## Free amino acids in gastrocnemius muscle of sedentary mdx versus C57BL/10 male mice

The mdx mouse lacks dystrophin and is the standard model of Duchenne muscular dystrophy. Its muscles are prone to contraction-induced damage, and they lose sarcolemmal nNOS. Free amino acids and related metabolites were measured by targeted LC-MS/MS in gastrocnemius muscle from sedentary mdx mice and from sedentary C57BL/10 controls.

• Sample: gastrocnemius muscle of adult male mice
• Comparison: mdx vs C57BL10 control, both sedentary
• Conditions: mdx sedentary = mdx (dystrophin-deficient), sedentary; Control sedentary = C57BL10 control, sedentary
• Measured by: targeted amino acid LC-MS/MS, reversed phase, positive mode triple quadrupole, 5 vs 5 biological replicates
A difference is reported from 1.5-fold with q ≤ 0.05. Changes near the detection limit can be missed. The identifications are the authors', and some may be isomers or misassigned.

Of 37 compounds tested, 11 were higher and 2 lower in “mdx sedentary” than in “Control sedentary”.

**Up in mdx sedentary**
metabolite	fold	replicates_agreeing
Phosphoethanolamine	3.2×	5/5
Ornithine	2.1×	5/5
2-Aminoadipic acid	2.1×	5/5
Aspartic acid	2×	5/5
Glutamic acid	1.8×	5/5
Leucine	1.8×	5/5
Cystine	1.8×	5/5
Methionine	1.7×	5/5
Tyrosine	1.7×	5/5
Phenylalanine	1.6×	5/5
Tryptophan	1.5×	5/5

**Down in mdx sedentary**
metabolite	fold	replicates_agreeing
Anserine	1.7×	5/5
Sarcosine	1.7×	5/5

Many free amino acids are higher in dystrophic muscle, including the aromatic amino acids, leucine, glutamate, aspartate and ornithine, which fits increased protein turnover in degenerating and regenerating muscle. Phosphoethanolamine, a membrane phospholipid precursor, shows the largest rise. The dipeptide anserine is lower. Dystrophic muscle also contains inflammatory infiltrate and regenerating fibres, which may contribute to these differences.